Title: Hex3Cer 18:1;O2/18:0

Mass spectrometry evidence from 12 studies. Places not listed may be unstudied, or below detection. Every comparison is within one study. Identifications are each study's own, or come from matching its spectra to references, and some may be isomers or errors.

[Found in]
• blood plasma (Homo sapiens)  4 studies
• blood plasma (Mus musculus)  4 studies
• blood serum (Bos taurus)  1 study
• melanoma xenograft tumor (Homo sapiens with Mus musculus)  1 study
• feces (Homo sapiens)  1 study
• HT-1080 cells (Homo sapiens)  1 study
• heart (Mus musculus)  1 study
• heart ventricle (Mus musculus)  1 study
• liver (Rattus norvegicus)  1 study

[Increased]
• plasma of mice bearing A375 human melanoma xenografts; long-chain triglyceride ketogenic diet vs control diet: 1.5-fold (n=11)
• plasma of mice bearing A375 human melanoma xenografts; LCT-MCT ketogenic diet vs control diet: 1.7-fold (n=10)
• plasma of mice bearing WM3000 human melanoma xenografts; long-chain triglyceride ketogenic diet vs control diet: 1.5-fold (n=12)
• plasma of mice bearing WM47 human melanoma xenografts; LCT-MCT ketogenic diet vs control diet: 1.9-fold (n=7)
• WM47 human melanoma xenograft tumors in mice; long-chain triglyceride ketogenic diet vs control diet: 1.6-fold (n=7)